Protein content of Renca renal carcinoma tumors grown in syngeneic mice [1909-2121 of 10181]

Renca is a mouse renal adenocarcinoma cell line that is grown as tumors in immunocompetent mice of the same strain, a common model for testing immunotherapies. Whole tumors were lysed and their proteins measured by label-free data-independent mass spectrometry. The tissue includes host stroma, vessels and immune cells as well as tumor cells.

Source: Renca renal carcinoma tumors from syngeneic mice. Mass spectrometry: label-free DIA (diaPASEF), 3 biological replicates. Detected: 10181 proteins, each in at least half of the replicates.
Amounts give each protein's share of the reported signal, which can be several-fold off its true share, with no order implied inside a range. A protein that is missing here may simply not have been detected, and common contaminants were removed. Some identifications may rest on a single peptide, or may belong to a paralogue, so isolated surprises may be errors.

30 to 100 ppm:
* Abracl Costars family protein ABRACL
* Acbd3 Golgi resident protein GCP60
* Acot8 Acyl-coenzyme A thioesterase 8
* Acsl1 Long-chain-fatty-acid--CoA ligase 1
* Acsl6 Long-chain-fatty-acid--CoA ligase 6
* Adar Double-stranded RNA-specific adenosine deaminase
* Add1 Alpha-adducin
* Adipoq Adiponectin
* Afg3l2 Mitochondrial inner membrane m-AAA protease component AFG3L2
* Ago2 Protein argonaute-2
* Aip AH receptor-interacting protein
* Akt2 RAC-beta serine/threonine-protein kinase
* Aldh3b1 Aldehyde dehydrogenase family 3 member B1
* Aldh6a1 Methylmalonate-semialdehyde/malonate-semialdehyde dehydrogenase [acylating], mitochondrial
* Ank1 Ankyrin-1
* Anxa8 Annexin A8
* Aqp1 Aquaporin-1
* Arhgef1 Rho guanine nucleotide exchange factor 1
* Armt1 Damage-control phosphatase ARMT1
* Atox1 Copper transport protein ATOX1
* Atp13a1 Endoplasmic reticulum transmembrane helix translocase
* Atp2b1 Plasma membrane calcium-transporting ATPase 1
* Atp6v1b1 V-type proton ATPase subunit B, kidney isoform
* Babam1 BRISC and BRCA1-A complex member 1
* Bcas2 Pre-mRNA-splicing factor SPF27
* Bcs1l Mitochondrial chaperone BCS1
* Bid BH3-interacting domain death agonist
* Casp3 Caspase-3
* Casz1 Zinc finger protein castor homolog 1
* Cavin3 Caveolae-associated protein 3
* Cbr2 Carbonyl reductase [NADPH] 2
* Ccdc134 Coiled-coil domain-containing protein 134
* Cd177 CD177 antigen
* Cd82 CD82 antigen
* Cdc42bpg Serine/threonine-protein kinase MRCK gamma
* Cgnl1 Cingulin-like protein 1
* Chchd6 MICOS complex subunit Mic25
* Chmp1a Charged multivesicular body protein 1a
* Chmp1b1 Charged multivesicular body protein 1B1
* Chmp2a Charged multivesicular body protein 2a
* Chpt1 Cholinephosphotransferase 1
* Ckb Creatine kinase B-type
* Cnot1 CCR4-NOT transcription complex subunit 1
* Coa3 Cytochrome c oxidase assembly factor 3 homolog, mitochondrial
* Col4a1 Collagen alpha-1(IV) chain
* Commd10 COMM domain-containing protein 10
* Coq9 Ubiquinone biosynthesis protein COQ9, mitochondrial
* Cryzl1 Quinone oxidoreductase-like protein 1
* Ctsa Lysosomal protective protein
* Ctsg Cathepsin G
* Cul1 Cullin-1
* Cybc1 Cytochrome b-245 chaperone 1
* Dcakd Dephospho-CoA kinase domain-containing protein
* Ddx27 Probable ATP-dependent RNA helicase DDX27
* Ddx46 Probable ATP-dependent RNA helicase DDX46
* Dlg1 Disks large homolog 1
* Dnaja4 DnaJ homolog subfamily A member 4
* Dynlrb1 Dynein light chain roadblock-type 1
* Efhd1 EF-hand domain-containing protein D1
* Eif2b5 Translation initiation factor eIF2B subunit epsilon
* Emc7 Endoplasmic reticulum membrane protein complex subunit 7
* Eno3 Beta-enolase
* Enpp5 Ectonucleotide pyrophosphatase/phosphodiesterase family member 5
* Epb41 Protein 4.1
* Erbb2 Receptor tyrosine-protein kinase erbB-2
* Fads1 Acyl-CoA (8-3)-desaturase
* Fam20b Glycosaminoglycan xylosylkinase
* Fam98a Protein FAM98A
* Fhod1 FH1/FH2 domain-containing protein 1
* Fundc2 FUN14 domain-containing protein 2
* Gcdh Glutaryl-CoA dehydrogenase, mitochondrial
* Glmp Glycosylated lysosomal membrane protein
* Glrx Glutaredoxin-1
* Glrx5 Glutaredoxin-related protein 5, mitochondrial
* Gmppa Mannose-1-phosphate guanylyltransferase regulatory subunit alpha
* Gns N-acetylglucosamine-6-sulfatase
* Gopc Golgi-associated PDZ and coiled-coil motif-containing protein
* Grb2 Growth factor receptor-bound protein 2
* Gstt2 Glutathione S-transferase theta-2
* Gtpbp1 GTP-binding protein 1
* H1-5 Histone H1.5
* Hacd3 Very-long-chain (3R)-3-hydroxyacyl-CoA dehydratase 3
* Hcls1 Hematopoietic lineage cell-specific protein
* Hddc2 5'-deoxynucleotidase HDDC2
* Hnrnph2 Heterogeneous nuclear ribonucleoprotein H2
* Hp Haptoglobin
* Hspa14 Heat shock 70 kDa protein 14
* Igkc Immunoglobulin kappa constant
* Ilvbl 2-hydroxyacyl-CoA lyase 2
* Itih4 Inter alpha-trypsin inhibitor, heavy chain 4
* Kctd12 BTB/POZ domain-containing protein KCTD12
* Kif3a Kinesin-like protein KIF3A
* Kpna6 Importin subunit alpha-7
* Larp7 La-related protein 7
* Lss Lanosterol synthase
* Lxn Latexin
* Ly6e Lymphocyte antigen 6E
* Macf1 Microtubule-actin cross-linking factor 1, isoforms 1/2/3/4
* Man1b1 Endoplasmic reticulum mannosyl-oligosaccharide 1,2-alpha-mannosidase
* Mars1 Methionine--tRNA ligase, cytoplasmic
* Metap1 Methionine aminopeptidase 1
* Mfge8 Lactadherin
* Mlkl Mixed lineage kinase domain-like protein
* Mospd2 Motile sperm domain-containing protein 2
* Mpp1 55 kDa erythrocyte membrane protein
* Mrpl22 Large ribosomal subunit protein uL22m
* Mrpl23 Large ribosomal subunit protein uL23m
* Mrpl24 Large ribosomal subunit protein uL24m
* Mrpl28 Large ribosomal subunit protein bL28m
* Mrpl35 Large ribosomal subunit protein bL35m
* Mrpl43 Large ribosomal subunit protein mL43
* Mrpl47 Large ribosomal subunit protein uL29m
* Mrpl50 Large ribosomal subunit protein mL50
* Mrpl9 Large ribosomal subunit protein bL9m
* Mrps18b Small ribosomal subunit protein mS40
* Mt-Cyb Cytochrome b
* Mtarc2 Mitochondrial amidoxime reducing component 2
* Naa10 N-alpha-acetyltransferase 10
* Nagpa N-acetylglucosamine-1-phosphodiester alpha-N-acetylglucosaminidase
* Nckap1 Nck-associated protein 1
* Ncoa5 Nuclear receptor coactivator 5
* Neu1 Sialidase-1
* Nmi N-myc-interactor
* Nqo1 NAD(P)H dehydrogenase [quinone] 1
* Nudt16l1 Tudor-interacting repair regulator protein
* Numa1 Nuclear mitotic apparatus protein 1
* Nup43 Nucleoporin Nup43
* Nup88 Nuclear pore complex protein Nup88
* Nup98 Nuclear pore complex protein Nup98-Nup96
* Pabpn1 Polyadenylate-binding protein 2
* Parva Alpha-parvin
* Pcyt2 Ethanolamine-phosphate cytidylyltransferase
* Pds5b Sister chromatid cohesion protein PDS5 homolog B
* Pepd Xaa-Pro dipeptidase
* Pitpna Phosphatidylinositol transfer protein alpha isoform
* Plaa Phospholipase A-2-activating protein
* Plau Urokinase-type plasminogen activator
* Plpbp Pyridoxal phosphate homeostasis protein
* Pnpt1 Polyribonucleotide nucleotidyltransferase 1, mitochondrial
* Poglut2 Protein O-glucosyltransferase 2
* Poglut3 Protein O-glucosyltransferase 3
* Polr2a DNA-directed RNA polymerase II subunit RPB1
* Ppat Amidophosphoribosyltransferase
* Prkacb cAMP-dependent protein kinase catalytic subunit beta
* Prpf40a Pre-mRNA-processing factor 40 homolog A
* Ptpn1 Tyrosine-protein phosphatase non-receptor type 1
* Q3UE31 Uncharacterized protein KIAA0930 homolog
* Q8VE95 UPF0598 protein C8orf82 homolog
* Rab8b Ras-related protein Rab-8B
* Rae1 mRNA export factor
* Rap2a Ras-related protein Rap-2a
* Rfc2 Replication factor C subunit 2
* Rheb GTP-binding protein Rheb
* Rhot1 Mitochondrial Rho GTPase 1
* Rrm1 Ribonucleoside-diphosphate reductase large subunit
* Rrm2 Ribonucleoside-diphosphate reductase subunit M2
* Rrs1 Ribosome biogenesis regulatory protein homolog
* Sae1 SUMO-activating enzyme subunit 1
* Scly Selenocysteine lyase
* Sf1 Splicing factor 1
* Siglec1 Sialoadhesin
* Skic8 Superkiller complex protein 8
* Slc25a10 Mitochondrial dicarboxylate carrier
* Slc43a3 Equilibrative nucleobase transporter 1
* Slc6a9 Sodium- and chloride-dependent glycine transporter 1
* Slfn8 Schlafen family member 8
* Smarca4 SWI/SNF-related matrix-associated actin-dependent regulator of chromatin subfamily A member 4
* Smc2 Structural maintenance of chromosomes protein 2
* Smc3 Structural maintenance of chromosomes protein 3
* Smc4 Structural maintenance of chromosomes protein 4
* Smu1 WD40 repeat-containing protein SMU1
* Snap23 Synaptosomal-associated protein 23
* Snrpc U1 small nuclear ribonucleoprotein C
* Sorbs2 Sorbin and SH3 domain-containing protein 2
* Spg21 Maspardin
* Ssbp1 Single-stranded DNA-binding protein, mitochondrial
* Stab1 Stabilin-1
* Stk24 Serine/threonine-protein kinase 24
* Sult1c2 Sulfotransferase 1C2
* Sun2 SUN domain-containing protein 2
* Supt5h Transcription elongation factor SPT5
* Syap1 Synapse-associated protein 1
* Tars2 Threonine--tRNA ligase, mitochondrial
* Tbc1d15 TBC1 domain family member 15
* Thbs1 Thrombospondin-1
* Timm23 Mitochondrial import inner membrane translocase subunit Tim23
* Tjp1 Tight junction protein 1
* Tm9sf1 Transmembrane 9 superfamily member 1
* Tmbim6 Bax inhibitor 1
* Tnpo3 Transportin-3
* Tollip Toll-interacting protein
* Tra2a Transformer-2 protein homolog alpha
* Trmt112 Multifunctional methyltransferase subunit TRM112-like protein
* Trmt2a tRNA (uracil-5-)-methyltransferase homolog A
* Troap Tastin
* Tubb2b Tubulin beta-2B chain
* Txndc12 Thioredoxin domain-containing protein 12
* Uap1 UDP-N-acetylhexosamine pyrophosphorylase
* Ubl3 Ubiquitin-like protein 3
* Uchl3 Ubiquitin carboxyl-terminal hydrolase isozyme L3
* Uck1 Uridine-cytidine kinase 1
* Unc119b Protein unc-119 homolog B
* Uqcrq Cytochrome b-c1 complex subunit 8
* Vasp Vasodilator-stimulated phosphoprotein
* Vps13c Intermembrane lipid transfer protein VPS13C
* Wasf2 Actin-binding protein WASF2
* Wbp2 WW domain-binding protein 2
* Wdhd1 WD repeat and HMG-box DNA-binding protein 1
* Wdr43 WD repeat-containing protein 43
* Wnk1 Serine/threonine-protein kinase WNK1
* Xrcc6 X-ray repair cross-complementing protein 6
* Xrn2 5'-3' exoribonuclease 2
* Znf207 BUB3-interacting and GLEBS motif-containing protein ZNF207